**CHLRE_06g300800v5 – Uncharacterized protein in Chlamydomonas reinhardtii**

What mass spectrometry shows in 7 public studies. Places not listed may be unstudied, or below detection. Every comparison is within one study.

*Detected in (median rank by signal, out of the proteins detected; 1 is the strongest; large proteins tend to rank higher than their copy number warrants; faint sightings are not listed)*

* cultured cells	rank 810 of 3000 (6 studies, 470 to 1700)

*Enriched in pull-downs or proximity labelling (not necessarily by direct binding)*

* uL5c-HA pull-down vs untagged control, both at 25 °C — anti-HA pull-downs of plastid ribosomes (uL5c-HA) from Chlamydomonas reinhardtii CC-1690 cells vs anti-HA pull-downs from Chlamydomonas reinhardtii CC-1690 cells without HA-tagged protein — 10× (n=3)
* uL5c-HA pull-down vs untagged control, both after 15 min at 40 °C — anti-HA pull-downs of plastid ribosomes (uL5c-HA) from Chlamydomonas reinhardtii CC-1690 cells vs anti-HA pull-downs from Chlamydomonas reinhardtii CC-1690 cells without HA-tagged protein — 4.3× (n=3)
* uL5c-HA pull-down vs untagged control, both after 180 min at 40 °C — anti-HA pull-downs of plastid ribosomes (uL5c-HA) from Chlamydomonas reinhardtii CC-1690 cells vs anti-HA pull-downs from Chlamydomonas reinhardtii CC-1690 cells without HA-tagged protein — 30× (n=3)